Title: yfmP HTH-type transcriptional regulator YfmP in Bacillus subtilis [O06474]

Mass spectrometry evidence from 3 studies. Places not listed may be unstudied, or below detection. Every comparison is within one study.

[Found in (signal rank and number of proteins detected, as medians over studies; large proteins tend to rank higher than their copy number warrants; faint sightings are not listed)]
- cultured cells | #740 of 1600 (2 studies, 700 to 770)
- pellicle biofilm | #1700 of 2500 (1 study)

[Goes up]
- 60 min at 54 °C vs before heat shock, wild type [Bacillus subtilis cultures grown in LB medium at 37 °C]: 3.1-fold (n=3)
- 32 h vs 8 h of biofilm growth [pellicle biofilm of Bacillus subtilis NCIB 3610]: 2.1-fold (n=3)